Title: Lipids of perigonadal white adipose tissue from lean female mice (positive-mode LC-MS) [1-238 of 476]

The perigonadal fat pad, a visceral depot around the ovaries and uterus, was collected whole from chow-fed female mice. Lipids were analysed by untargeted reversed-phase LC-MS in positive ion mode, which mostly reports triacylglycerols, diacylglycerols, sphingolipids, lysophosphatidylcholines and acylcarnitines.

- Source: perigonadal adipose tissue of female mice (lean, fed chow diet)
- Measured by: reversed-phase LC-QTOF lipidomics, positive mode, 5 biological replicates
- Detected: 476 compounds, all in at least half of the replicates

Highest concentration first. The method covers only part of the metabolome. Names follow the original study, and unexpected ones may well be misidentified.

1. TG 18:1_18:2_18:3
2. TG 18:1_18:2_18:2
3. TG 18:1_18:1_18:2
4. TG 16:0_18:2_18:2
5. TG 16:0_18:2_18:3
6. TG 16:0_18:1_18:2
7. TG 18:2_18:2_18:3
8. TG 18:0_18:1_18:2
9. TG 16:0_18:1_18:1
10. TG 16:1_16:1_18:2
11. TG 16:0_16:1_18:2
12. TG 16:0_16:1_18:1
13. TG 18:0_18:1_18:1
14. TG 16:1_18:2_18:3
15. TG 14:0_16:1_18:2
16. TG 17:0_18:1_18:2
17. TG 14:0_16:1_18:1
18. TG 40:3
19. TG 16:0_16:0_18:1
20. TG 17:1_18:1_18:2
21. TG 16:0_18:1_20:4
22. TG 16:0_18:0_18:1
23. TG 14:1_18:2_18:2
24. TG 40:2
25. TG 16:0_18:3_20:4
26. TG 18:1_18:1_20:4
27. TG 15:0_18:1_18:2
28. TG 16:0_17:1_18:1
29. TG 18:1_18:2_20:2
30. TG 18:2_18:2_20:3
31. TG 18:1_18:2_20:4
32. TG 14:0_16:0_18:1
33. TG 17:0_18:1_18:1
34. TG 12:0_16:1_18:1
35. TG 18:1_18:1_20:1
36. TG 16:0_16:1_20:4
37. TG 14:1_16:1_18:2
38. TG 17:1_18:1_20:2
39. TG 18:1_18:2_19:0
40. TG 17:1_18:2_18:2
41. TG 18:1_18:2_20:1
42. TG 18:2_18:2_20:4
43. TG 18:0_18:1_20:1
44. TG 18:0_18:0_18:1
45. TG 16:1_17:1_18:2
46. TG 10:0_18:1_18:2
47. TG 14:0_16:0_16:1
48. TG 18:2_18:3_18:3
49. TG 18:1_18:2_22:4
50. TG 18:1_18:2_22:6
51. TG 18:2_18:2_22:6
52. TG 16:0_18:2_22:6
53. TG 42:3
54. TG 18:1_18:2_22:0
55. TG 40:1
56. TG 10:0_16:0_18:2
57. TG 16:1_18:1_8:0
58. TG 18:1_18:1_22:4
59. TG 16:0_17:0_18:1
60. TG 15:0_16:0_18:2
61. TG 16:0_18:1_22:6
62. TG 18:2_18:3_20:4
63. TG 18:1_18:2_24:0
64. TG 17:1_18:2_20:2
65. TG 15:0_16:0_18:1
66. TG 58:8
67. TG 16:1_18:2_22:6
68. TG 52:2
69. TG 54:3
70. TG 10:0_16:0_18:1
71. TG 18:1_18:1_22:6
72. TG 18:1_18:2_24:1
73. TG 16:1_18:3_18:3
74. TG 18:1_18:2_21:0
75. TG 52:3
76. TG 18:1_18:2_22:1
77. TG 59:7
78. TG 54:8
79. TG 18:1_18:2_8:0
80. TG 10:0_18:2_18:2
81. TG 54:4
82. DG 18:1_18:2
83. DG 16:1_18:1
84. TG 16:1_17:2_18:2
85. TG 50:4
86. TG 54:2
87. TG 15:0_16:1_18:2
88. TG 50:5
89. TG 18:1_18:2_22:2
90. TG 41:3
91. TG 59:6
92. TG 50:2
93. TG 17:1_18:2_18:3
94. TG 16:0_18:1_8:0
95. TG 16:0_16:0_22:6
96. TG 14:0_18:2_20:5
97. TG 59:3
98. TG 57:6
99. TG 55:4
100. TG 14:1_18:2_18:3
101. TG 57:5
102. OxTG 18:1_18:2_18:1;Ke or Epoxy
103. TG 18:2_18:2_21:0
104. TG 58:9
105. TG 59:5
106. TG 41:2
107. TG 59:4
108. TG 58:7
109. TG 59:2
110. TG 53:3
111. OxTG 16:1_18:1_18:1;OH
112. TG 54:5
113. TG 50:1
114. DG 18:2_18:2
115. DG 18:1_18:1
116. TG 18:2_18:2_23:0
117. TG 58:3
118. TG 56:6
119. DG 16:0_18:1
120. TG 55:5
121. TG 43:2
122. TG 52:4
123. TG 18:1_18:2_26:0
124. TG 18:2_18:3_22:6
125. TG 41:4
126. TG 14:0_16:0_16:0
127. TG 14:0_14:0_16:0
128. TG 18:2_18:2_24:1
129. TG 17:0_17:1_17:1
130. TG 18:2_18:2_8:0
131. TG 45:3
132. TG 15:1_16:1_18:2
133. TG 57:1
134. TG 57:4
135. TG 58:2
136. TG 58:4
137. TG 45:2
138. TG 55:3
139. TG 52:7
140. TG 53:2
141. TG 18:2_18:2_26:0
142. TG 56:2
143. TG 56:3
144. TG 43:1
145. TG 61:2
146. TG 18:1_20:1_22:5
147. TG 55:6
148. TG 18:1_18:2_25:0
149. TG 53:4
150. DG 44:10
151. TG 45:4
152. TG 55:2
153. DG 16:1_18:2
154. OxTG 16:0_18:2_18:2;Ke or Epoxy
155. TG 44:3
156. TG 60:3
157. TG 60:2
158. TG 56:4
159. TG 55:1
160. TG 58:5
161. TG 18:1_20:1_22:4
162. TG 12:0_14:0_16:0
163. TG 48:4
164. TG 60:7
165. TG 51:3
166. TG 16:0_16:0_8:0
167. TG 61:7
168. TG 60:4
169. TG 61:6
170. TG 18:2_18:2_25:0
171. OxTG 16:0_16:0_18:1;OH
172. TG 10:0_15:0_18:2
173. 25-Hydroxyvitamin D3
174. TG O-16:0_18:1_18:2
175. TG 10:0_18:2_18:3
176. TG 14:0_16:0_18:0
177. TG 51:1
178. TG 40:4
179. TG 15:0_17:1_17:1
180. TG 53:1
181. TG 59:1
182. TG 63:3
183. TG 10:0_17:1_18:2
184. TG 61:5
185. TG 52:6
186. TG 60:6
187. TG 45:1
188. TG 16:0_17:1_22:6
189. TG 63:2
190. TG 49:1
191. TG 50:6
192. TG 10:0_17:1_18:1
193. DG 16:0_16:1
194. TG 14:0_15:0_18:2
195. TG 15:0_16:0_16:1
196. TG 47:2
197. TG 18:2_20:4_22:6
198. TG O-16:0_16:0_22:6
199. TG 41:1
200. TG 53:0
201. OxTG 18:2_18:2_18:2;Ke or Epoxy
202. TG 62:5
203. TG 48:2
204. TG 60:1
205. TG 18:1_20:2_22:6
206. TG 61:4
207. TG 65:3
208. DG 44:11
209. SM 18:1;O2/16:0
210. TG 62:2
211. TG 47:3
212. TG O-16:0_16:0_18:2
213. TG 59:8
214. TG 61:1
215. TG 42:4
216. TG 60:5
217. TG 52:5
218. TG 52:8
219. TG 61:8
220. TG 43:3
221. TG 54:1
222. TG 62:3
223. TG 58:6
224. TG 41:0
225. TG O-18:1_18:1_18:2
226. TG 63:10
227. TG 57:7
228. DG 18:0_18:1
229. DG 16:0_16:0
230. TG 18:1_20:1_22:6
231. TG 17:1_18:1_22:6
232. TG 47:1
233. TG 66:3
234. TG 56:5
235. OxTG 18:1_18:2_18:3;Ke or Epoxy
236. TG 10:0_16:0_17:1
237. TG 47:4
238. OxTG 18:2_18:3_18:1;OOH

Like other white fat, this depot is dominated by triacylglycerols. The leading species carry oleate, linoleate and linolenate, reflecting dietary plant oils. Ceramides, sphingomyelins and acylcarnitines appear only far down the ranking.